# Protein crooked neck (crn) in Drosophila melanogaster

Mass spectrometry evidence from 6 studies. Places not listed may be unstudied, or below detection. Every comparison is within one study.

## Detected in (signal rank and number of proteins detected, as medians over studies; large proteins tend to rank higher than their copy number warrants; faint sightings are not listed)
* S2R+ cells [rank 1400 of 4200 (1 study)]
* prepupa [rank 2200 of 6900 (1 study)]
* preblastoderm embryo extract [rank 1400 of 2500 (1 study)]
* larva [rank 2400 of 5100 (2 studies, 2300 to 2400)]

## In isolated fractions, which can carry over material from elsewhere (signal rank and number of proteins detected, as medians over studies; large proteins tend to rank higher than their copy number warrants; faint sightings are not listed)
* embryo, nucleus [rank 670 of 3600 (1 study)]

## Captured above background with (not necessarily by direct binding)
* UV crosslinked vs non-crosslinked [oligo-dT polyA+ RNA pull-downs from Drosophila S2 cells]: quantified only in UV (n=3)